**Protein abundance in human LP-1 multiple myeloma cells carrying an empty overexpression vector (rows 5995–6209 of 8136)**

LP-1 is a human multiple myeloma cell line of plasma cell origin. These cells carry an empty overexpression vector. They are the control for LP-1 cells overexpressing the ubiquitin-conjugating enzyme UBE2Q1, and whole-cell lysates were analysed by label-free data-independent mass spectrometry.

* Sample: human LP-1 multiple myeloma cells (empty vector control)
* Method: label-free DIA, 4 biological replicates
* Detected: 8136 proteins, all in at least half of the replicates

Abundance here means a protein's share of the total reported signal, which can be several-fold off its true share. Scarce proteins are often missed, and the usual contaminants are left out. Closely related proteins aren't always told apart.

Gene name,Accession,Protein name,Abundance (ppm),Found in
LYSMD1,Q96S90,LysM and putative peptidoglycan-binding domain-containing protein 1,8.1,4/4
TM9SF1,O15321,Transmembrane 9 superfamily member 1,8.1,4/4
ARL6IP6,Q8N6S5,ADP-ribosylation factor-like protein 6-interacting protein 6,8.1,4/4
SIGMAR1,Q99720,Sigma non-opioid intracellular receptor 1,8.1,4/4
TOR2A,Q5JU69,Torsin-2A,8.1,4/4
TEN1,Q86WV5,CST complex subunit TEN1,8.1,4/4
CCDC88B,A6NC98,Coiled-coil domain-containing protein 88B,8.1,4/4
MUC13,Q9H3R2,Mucin-13,8.1,4/4
NCOA7,Q8NI08,Nuclear receptor coactivator 7,8.1,4/4
ZNF639,Q9UID6,Zinc finger protein 639,8.1,4/4
RAD9A,Q99638,Cell cycle checkpoint control protein RAD9A,8.1,4/4
OTUD5,Q96G74,OTU domain-containing protein 5,8.1,4/4
OGFOD2,Q6N063,2-oxoglutarate and iron-dependent oxygenase domain-containing protein 2,8.1,4/4
C19orf12,Q9NSK7,Protein C19orf12,8.1,4/4
BICRAL,Q6AI39,BRD4-interacting chromatin-remodeling complex-associated protein-like,8.1,4/4
CANT1,Q8WVQ1,Soluble calcium-activated nucleotidase 1,8.1,4/4
SSBP3,Q9BWW4,Single-stranded DNA-binding protein 3,8.1,4/4
RBCK1,Q9BYM8,RanBP-type and C3HC4-type zinc finger-containing protein 1,8,4/4
HUS1,O60921,Checkpoint protein HUS1,8,4/4
TAF1C,Q15572,TATA box-binding protein-associated factor RNA polymerase I subunit C,8,4/4
ZC3H12A,Q5D1E8,Endoribonuclease ZC3H12A,8,4/4
CDKN1B,P46527,Cyclin-dependent kinase inhibitor 1B,8,4/4
CDK17,Q00537,Cyclin-dependent kinase 17,8,4/4
MAN2A2,P49641,Alpha-mannosidase 2x,8,4/4
MRPS18C,Q9Y3D5,Small ribosomal subunit protein bS18m,8,4/4
PHF20,Q9BVI0,PHD finger protein 20,8,4/4
SENP7,Q9BQF6,Sentrin-specific protease 7,8,4/4
EDRF1,Q3B7T1,Erythroid differentiation-related factor 1,8,4/4
CSNK1E,P49674,Casein kinase I isoform epsilon,8,4/4
C15orf40,Q8WUR7,UPF0235 protein C15orf40,8,4/4
UBR3,Q6ZT12,E3 ubiquitin-protein ligase UBR3,8,4/4
SLC30A6,Q6NXT4,Zinc transporter 6,8,4/4
RGS20,O76081,Regulator of G-protein signaling 20,8,4/4
MLLT6,P55198,Protein AF-17,8,4/4
STARD5,Q9NSY2,StAR-related lipid transfer protein 5,8,4/4
DDIT4,Q9NX09,DNA damage-inducible transcript 4 protein,8,4/4
SLC38A2,Q96QD8,Sodium-coupled neutral amino acid symporter 2,8,4/4
P4HTM,Q9NXG6,Transmembrane prolyl 4-hydroxylase,8,4/4
TTF1,Q15361,Transcription termination factor 1,8,4/4
ATXN1L,P0C7T5,Ataxin-1-like,8,4/4
NQO1,P15559,NAD(P)H dehydrogenase [quinone] 1,7.9,4/4
PEX1,O43933,Peroxisomal ATPase PEX1,7.9,4/4
CDR2,Q01850,Cerebellar degeneration-related protein 2,7.9,4/4
CLSPN,Q9HAW4,Claspin,7.9,4/4
RAD51,Q06609,DNA repair protein RAD51 homolog 1,7.9,4/4
WRAP53,Q9BUR4,Telomerase Cajal body protein 1,7.9,4/4
SMARCA1,P28370,SWI/SNF-related matrix-associated actin-dependent regulator of chromatin subfamily A member 1,7.9,4/4
CAMKMT,Q7Z624,Calmodulin-lysine N-methyltransferase,7.9,4/4
AMFR,Q9UKV5,E3 ubiquitin-protein ligase AMFR,7.9,4/4
SRD5A3,Q9H8P0,Polyprenal reductase,7.9,4/4
DTX3L,Q8TDB6,E3 ubiquitin-protein ligase DTX3L,7.9,4/4
SH2D4A,Q9H788,SH2 domain-containing protein 4A,7.9,4/4
AHR,P35869,Aryl hydrocarbon receptor,7.9,4/4
SNX16,P57768,Sorting nexin-16,7.9,4/4
NOPCHAP1,Q8N5I9,NOP protein chaperone 1,7.9,4/4
ABHD4,Q8TB40,(Lyso)-N-acylphosphatidylethanolamine lipase,7.9,4/4
HEATR6,Q6AI08,HEAT repeat-containing protein 6,7.9,4/4
ANKRD40,Q6AI12,Ankyrin repeat domain-containing protein 40,7.9,4/4
CLEC11A,Q9Y240,C-type lectin domain family 11 member A,7.9,4/4
SYNGR1,O43759,Synaptogyrin-1,7.9,4/4
SV2A,Q7L0J3,Synaptic vesicle glycoprotein 2A,7.9,4/4
TRMT61B,Q9BVS5,"tRNA (adenine(58)-N(1))-methyltransferase, mitochondrial",7.9,4/4
BTN2A1,Q7KYR7,Butyrophilin subfamily 2 member A1,7.9,4/4
INTS6L,Q5JSJ4,Integrator complex subunit 6-like,7.9,4/4
ABAT,P80404,"4-aminobutyrate aminotransferase, mitochondrial",7.8,4/4
ARL6IP1,Q15041,ADP-ribosylation factor-like protein 6-interacting protein 1,7.8,4/4
SHANK2,Q9UPX8,SH3 and multiple ankyrin repeat domains protein 2,7.8,3/4
PRR14,Q9BWN1,Proline-rich protein 14,7.8,4/4
ATG16L1,Q676U5,Autophagy-related protein 16-1,7.8,4/4
HAUS2,Q9NVX0,HAUS augmin-like complex subunit 2,7.8,4/4
MPZL1,O95297,Myelin protein zero-like protein 1,7.8,4/4
TYMP,P19971,Thymidine phosphorylase,7.8,4/4
FNBP1L,Q5T0N5,Formin-binding protein 1-like,7.8,4/4
GIGYF1,O75420,GRB10-interacting GYF protein 1,7.8,4/4
RIPOR1,Q6ZS17,Rho family-interacting cell polarization regulator 1,7.8,4/4
DUSP11,O75319,RNA/RNP complex-1-interacting phosphatase,7.8,4/4
L3MBTL4,Q8NA19,Lethal(3)malignant brain tumor-like protein 4,7.8,4/4
SP140,Q13342,Nuclear body protein SP140,7.8,4/4
HMOX1,P09601,Heme oxygenase 1,7.8,4/4
SNTB1,Q13884,Beta-1-syntrophin,7.8,3/4
EZH1,Q92800,Histone-lysine N-methyltransferase EZH1,7.8,4/4
PDZD11,Q5EBL8,PDZ domain-containing protein 11,7.8,4/4
PVR,P15151,Poliovirus receptor,7.8,4/4
ATP9B,O43861,Probable phospholipid-transporting ATPase IIB,7.8,4/4
ISCA1,Q9BUE6,"Iron-sulfur cluster assembly 1 homolog, mitochondrial",7.8,4/4
PPP1R11,O60927,E3 ubiquitin-protein ligase PPP1R11,7.8,4/4
NES,P48681,Nestin,7.8,4/4
UPRT,Q96BW1,Uracil phosphoribosyltransferase homolog,7.8,4/4
MAPK7,Q13164,Mitogen-activated protein kinase 7,7.8,4/4
MKNK1,Q9BUB5,MAP kinase-interacting serine/threonine-protein kinase 1,7.8,4/4
SIAE,Q9HAT2,Sialate O-acetylesterase,7.8,4/4
WWP1,Q9H0M0,NEDD4-like E3 ubiquitin-protein ligase WWP1,7.8,4/4
CDCA3,Q99618,Cell division cycle-associated protein 3,7.8,4/4
CDCA7L,Q96GN5,Cell division cycle-associated 7-like protein,7.7,4/4
ECT2,Q9H8V3,Protein ECT2,7.7,4/4
TMEM167A,Q8TBQ9,Protein kish-A,7.7,4/4
HEMK2,Q9Y5N5,Methyltransferase HEMK2,7.7,4/4
LIN37,Q96GY3,Protein lin-37 homolog,7.7,4/4
FBP1,P09467,"Fructose-1,6-bisphosphatase 1",7.7,4/4
NBDY,A0A0U1RRE5,Negative regulator of P-body association,7.7,4/4
TRAPPC6A,O75865,Trafficking protein particle complex subunit 6A,7.7,4/4
ELF3,P78545,ETS-related transcription factor Elf-3,7.7,4/4
HIVEP3,Q5T1R4,Transcription factor HIVEP3,7.7,4/4
RNF115,Q9Y4L5,E3 ubiquitin-protein ligase RNF115,7.7,4/4
CDC42SE1,Q9NRR8,CDC42 small effector protein 1,7.7,4/4
TOMM7,Q9P0U1,Mitochondrial import receptor subunit TOM7 homolog,7.7,4/4
ORMDL2,Q53FV1,ORM1-like protein 2,7.7,4/4
SLC25A15,Q9Y619,Mitochondrial ornithine transporter 1,7.7,4/4
RHBDD1,Q8TEB9,Rhomboid-related protein 4,7.7,4/4
ELP6,Q0PNE2,Elongator complex protein 6,7.7,4/4
TPRG1L,Q5T0D9,Tumor protein p63-regulated gene 1-like protein,7.7,4/4
MGAT3,Q09327,"Beta-1,4-mannosyl-glycoprotein 4-beta-N-acetylglucosaminyltransferase",7.7,4/4
GTPBP8,Q8N3Z3,GTP-binding protein 8,7.7,4/4
LRR1,Q96L50,Leucine-rich repeat protein 1,7.6,4/4
XPR1,Q9UBH6,Solute carrier family 53 member 1,7.6,4/4
KCTD3,Q9Y597,BTB/POZ domain-containing protein KCTD3,7.6,4/4
NUDT18,Q6ZVK8,8-oxo-dGDP phosphatase NUDT18,7.6,4/4
ARRDC1,Q8N5I2,Arrestin domain-containing protein 1,7.6,4/4
FAM177A1,Q8N128,Protein FAM177A1,7.6,4/4
ZNF146,Q15072,Zinc finger protein OZF,7.6,4/4
STK11,Q15831,Serine/threonine-protein kinase STK11,7.6,4/4
FOXN3,O00409,Forkhead box protein N3,7.6,4/4
RSAD1,Q9HA92,"Radical S-adenosyl methionine domain-containing protein 1, mitochondrial",7.6,4/4
ITFG1,Q8TB96,T-cell immunomodulatory protein,7.6,4/4
MFGE8,Q08431,Lactadherin,7.6,4/4
GGACT,Q9BVM4,Gamma-glutamylaminecyclotransferase,7.6,4/4
ASB6,Q9NWX5,Ankyrin repeat and SOCS box protein 6,7.6,4/4
SKI,P12755,Ski oncogene,7.6,4/4
LPCAT3,Q6P1A2,Lysophospholipid acyltransferase 5,7.6,4/4
PITPNM1,O00562,Membrane-associated phosphatidylinositol transfer protein 1,7.6,4/4
CRYBG3,Q68DQ2,Very large A-kinase anchor protein,7.6,4/4
SENP6,Q9GZR1,Sentrin-specific protease 6,7.6,4/4
LIAS,O43766,"Lipoyl synthase, mitochondrial",7.6,4/4
NDUFAF6,Q330K2,"NADH dehydrogenase (ubiquinone) complex I, assembly factor 6",7.6,4/4
SCAI,Q8N9R8,Protein SCAI,7.5,4/4
MTFR2,Q6P444,Mitochondrial fission regulator 2,7.5,4/4
WDR62,O43379,WD repeat-containing protein 62,7.5,4/4
ZFYVE16,Q7Z3T8,Zinc finger FYVE domain-containing protein 16,7.5,4/4
FAM221A,A4D161,Protein FAM221A,7.5,4/4
CRTC1,Q6UUV9,CREB-regulated transcription coactivator 1,7.5,4/4
WDR41,Q9HAD4,WD repeat-containing protein 41,7.5,4/4
PLEKHA3,Q9HB20,Pleckstrin homology domain-containing family A member 3,7.5,4/4
RTEL1,Q9NZ71,Regulator of telomere elongation helicase 1,7.5,4/4
SP2,Q02086,Transcription factor Sp2,7.5,4/4
SPG11,Q96JI7,Spatacsin,7.5,4/4
SETD1B,Q9UPS6,Histone-lysine N-methyltransferase SETD1B,7.5,4/4
GAB1,Q13480,GRB2-associated-binding protein 1,7.5,4/4
SLC39A10,Q9ULF5,Zinc transporter ZIP10,7.5,4/4
EPC1,Q9H2F5,Enhancer of polycomb homolog 1,7.5,4/4
SULF1,Q8IWU6,Extracellular sulfatase Sulf-1,7.5,4/4
CARD16,Q5EG05,Caspase recruitment domain-containing protein 16,7.5,4/4
ZKSCAN1,P17029,Zinc finger protein with KRAB and SCAN domains 1,7.5,4/4
INSR,P06213,Insulin receptor,7.5,4/4
WDR54,Q9H977,WD repeat-containing protein 54,7.5,4/4
SYTL1,Q8IYJ3,Synaptotagmin-like protein 1,7.5,3/4
ZC3H8,Q8N5P1,Zinc finger CCCH domain-containing protein 8,7.5,4/4
TIMM23,O14925,Mitochondrial import inner membrane translocase subunit Tim23,7.5,4/4
WEE1,P30291,Wee1-like protein kinase,7.5,4/4
REXO1,Q8N1G1,RNA exonuclease 1 homolog,7.5,4/4
KLF13,Q9Y2Y9,Krueppel-like factor 13,7.5,4/4
FAM193A,A0A1B0GVL4,Family with sequence similarity 193 member A,7.5,4/4
EEIG2,Q5T8I3,EEIG family member 2,7.5,4/4
TANK,Q92844,TRAF family member-associated NF-kappa-B activator,7.5,4/4
STARD7,Q9NQZ5,"StAR-related lipid transfer protein 7, mitochondrial",7.4,4/4
FIZ1,Q96SL8,Flt3-interacting zinc finger protein 1,7.4,4/4
GIPC1,O14908,PDZ domain-containing protein GIPC1,7.4,4/4
TPST2,O60704,Protein-tyrosine sulfotransferase 2,7.4,4/4
TM7SF2,O76062,Delta(14)-sterol reductase TM7SF2,7.4,4/4
CD38,P28907,ADP-ribosyl cyclase/cyclic ADP-ribose hydrolase 1,7.4,4/4
MPV17,P39210,Mitochondrial inner membrane protein Mpv17,7.4,3/4
CDK14,O94921,Cyclin-dependent kinase 14,7.4,4/4
BRI3BP,Q8WY22,BRI3-binding protein,7.4,4/4
RAB33A,Q14088,Ras-related protein Rab-33A,7.4,4/4
AP4B1,Q9Y6B7,AP-4 complex subunit beta-1,7.4,4/4
E2F3,O00716,Transcription factor E2F3,7.4,4/4
EFNB1,P98172,Ephrin-B1,7.4,3/4
MAP3K1,Q13233,Mitogen-activated protein kinase kinase kinase 1,7.4,4/4
WASHC2C,Q9Y4E1,WASH complex subunit 2C,7.4,4/4
BIN3,Q9NQY0,Bridging integrator 3,7.4,4/4
APBA3,O96018,Amyloid-beta A4 precursor protein-binding family A member 3,7.4,4/4
WDR20,Q8TBZ3,WD repeat-containing protein 20,7.4,4/4
SPOP,O43791,Speckle-type POZ protein,7.4,4/4
TAOK1,Q7L7X3,Serine/threonine-protein kinase TAO1,7.4,4/4
SECISBP2L,Q93073,Selenocysteine insertion sequence-binding protein 2-like,7.4,4/4
PTP4A2,Q12974,Protein tyrosine phosphatase type IVA 2,7.4,4/4
TSPO,P30536,Translocator protein,7.4,4/4
EYA1,Q99502,Protein phosphatase EYA1,7.4,4/4
ZNF280C,Q8ND82,Zinc finger protein 280C,7.4,4/4
TRIOBP,Q9H2D6,TRIO and F-actin-binding protein,7.3,4/4
LYRM2,Q9NU23,LYR motif-containing protein 2,7.3,4/4
TNIP1,Q15025,TNFAIP3-interacting protein 1,7.3,4/4
SELENOO,Q9BVL4,"Protein adenylyltransferase SelO, mitochondrial",7.3,4/4
AP4E1,Q9UPM8,AP-4 complex subunit epsilon-1,7.3,4/4
CUEDC2,Q9H467,CUE domain-containing protein 2,7.3,4/4
MFSD6,Q6ZSS7,Major facilitator superfamily domain-containing protein 6,7.3,4/4
TECPR1,Q7Z6L1,Tectonin beta-propeller repeat-containing protein 1,7.3,4/4
MFSD10,Q14728,Major facilitator superfamily domain-containing protein 10,7.3,4/4
STAMBPL1,Q96FJ0,AMSH-like protease,7.3,4/4
ICMT,O60725,Protein-S-isoprenylcysteine O-methyltransferase,7.3,4/4
FER,P16591,Tyrosine-protein kinase Fer,7.3,4/4
HDAC9,Q9UKV0,Histone deacetylase 9,7.3,4/4
PNMA5,Q96PV4,Paraneoplastic antigen-like protein 5,7.3,4/4
POM121,Q96HA1,Nuclear envelope pore membrane protein POM 121,7.3,4/4
CHM,P24386,Rab proteins geranylgeranyltransferase component A 1,7.3,4/4
SNUPN,O95149,Snurportin-1,7.3,4/4
SNX30,Q5VWJ9,Sorting nexin-30,7.3,4/4
GORASP1,Q9BQQ3,Golgi reassembly-stacking protein 1,7.3,4/4
PTCD2,Q8WV60,"Pentatricopeptide repeat-containing protein 2, mitochondrial",7.3,4/4
IRF6,O14896,Interferon regulatory factor 6,7.3,4/4
DONSON,Q9NYP3,Protein downstream neighbor of Son,7.3,4/4
ATG16L2,Q8NAA4,Protein Atg16l2,7.3,4/4
PAGR1,Q9BTK6,PAXIP1-associated glutamate-rich protein 1,7.2,3/4
CXADR,P78310,Coxsackievirus and adenovirus receptor,7.2,4/4
JADE1,Q6IE81,Protein Jade-1,7.2,4/4
ARHGAP12,Q8IWW6,Rho GTPase-activating protein 12,7.2,4/4